# Klebsiella pneumoniae leuC – 3-isopropylmalate dehydratase large subunit [B5Y1W4]

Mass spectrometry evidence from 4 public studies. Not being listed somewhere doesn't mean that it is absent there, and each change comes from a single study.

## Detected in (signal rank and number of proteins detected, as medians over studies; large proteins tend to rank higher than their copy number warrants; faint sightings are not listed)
- cultured cells: no. 780 of 1900 (4 studies, 180 to 1100)

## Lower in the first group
- human serum vs RPMI 1640 medium (2 h) — Klebsiella pneumoniae strain 03-311-0071 bacterial cultures — 1.7-fold (n=6)
- human serum vs RPMI 1640 medium (2 h) — Klebsiella pneumoniae strain AJ055 bacterial cultures — 2-fold (n=6)